# Arabidopsis thaliana UGT89A2 (UDP-glycosyltransferase 89A2)

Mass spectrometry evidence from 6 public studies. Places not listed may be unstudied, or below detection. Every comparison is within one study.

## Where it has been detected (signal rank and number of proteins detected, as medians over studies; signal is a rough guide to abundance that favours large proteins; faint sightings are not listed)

leaf epidermis (Arabidopsis thaliana with Fusarium graminearum): rank 2500 of 3600 (1 study)
shoot: rank 2600 of 3700 (1 study)
root: rank 4600 of 7800 (2 studies, 4200 to 5100)

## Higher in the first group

seedlings of Arabidopsis thaliana Col-0 | 150 mM NaCl for 2 days vs untreated, in Col-0 | quantified only in Col-0 salt (n=3)
Arabidopsis thaliana Col-0 plants | nitrogen starvation vs control with nitrogen | 15x (n=4)
Arabidopsis thaliana plants | nitrogen starvation vs control with nitrogen, in atg5 knockout | 4.5x (n=4)
Arabidopsis thaliana plants | nitrogen starvation vs control with nitrogen, in atg7 knockout | 4x (n=4)
Arabidopsis thaliana plants | carbon starvation vs control with carbon, in atg8 nine-gene mutant | 1.8x (n=4)
Arabidopsis thaliana plants | nitrogen starvation vs control with nitrogen, in atg8 nine-gene mutant | 4.7x (n=4)